## Escherichia coli nanM – N-acetylneuraminate epimerase

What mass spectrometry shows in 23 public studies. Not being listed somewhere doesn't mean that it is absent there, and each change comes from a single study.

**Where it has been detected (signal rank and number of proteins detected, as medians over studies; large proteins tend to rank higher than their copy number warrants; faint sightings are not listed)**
• cultured cells | #780 of 2200 (16 studies, middle half 650 to 1100)
• cultured cells (Escherichia coli with Escherichia virus T7) | #1300 of 2700 (1 study)
• biofilm | #1700 of 2500 (1 study)

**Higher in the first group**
• Escherichia coli MG1655 cells grown in LB | dnaKJ deletion vs wild type | 4.3-fold (n=2)
• Escherichia coli K-12 cells | editing-deficient IleRS vs wild-type IleRS, both with clpB deletion and valine added | 1.6-fold (n=4)
• Escherichia coli K-12 cells | editing-deficient IleRS vs wild-type IleRS, both with clpB deletion and norvaline added | 2.2-fold (n=4)
• Escherichia coli K-12 cells | valine added vs no addition, editing-deficient IleRS with clpB deletion | 1.9-fold (n=4)
• Escherichia coli K-12 cells | norvaline added vs no addition, editing-deficient IleRS with clpB deletion | 1.6-fold (n=4)
• Escherichia coli K-12 cells | valine added vs no addition, editing-deficient IleRS | 1.7-fold (n=4)
• Escherichia coli W3110 Δrha cells carrying a rhamnose-inducible expression vector, grown in LB | periplasmic hGH production (Hbp signal peptide) vs empty vector | quantified only in Hbp-hGH (n=3)
• Escherichia coli W3110 Δrha cells carrying a rhamnose-inducible expression vector, grown in LB | periplasmic hGH production (PhoA signal peptide) vs empty vector | quantified only in PhoA-hGH (n=3)
• Escherichia coli BW25113 cells grown anaerobically in LB with nitrate | mnmA deletion vs wild type | 2.3-fold (n=3)

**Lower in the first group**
• Escherichia coli BW25113 cultures carrying the pMW118 vector | CP4-57 prophage deletion vs wild type, both with pMW118 vector | 1.6-fold (n=3)
• Escherichia coli K-12 MG1655 cells grown in Gutnick minimal medium and nitrogen-starved for 24 h | hfq deletion vs wild type | 2.2-fold (n=3)
• Escherichia coli K-12 MG1655 cultures | lon E240K suppressor vs rnpA49 parent, both at 30 C | 1.7-fold (n=2)
• Escherichia coli BW25113 cells grown anaerobically in LB with nitrate | 2,2'-dipyridyl (iron chelation) vs no chelator, in tusA deletion | 3.4-fold (n=3)
• Escherichia coli cells grown in M9 minimal medium | glucose plus casamino acids vs glucose only, strain LY177 | 2.7-fold (n=3)
• Escherichia coli BW25113 cells grown in Mueller Hinton broth, exponential phase | tolC ybjP double deletion vs wild type, exponential phase | 2.3-fold (n=3)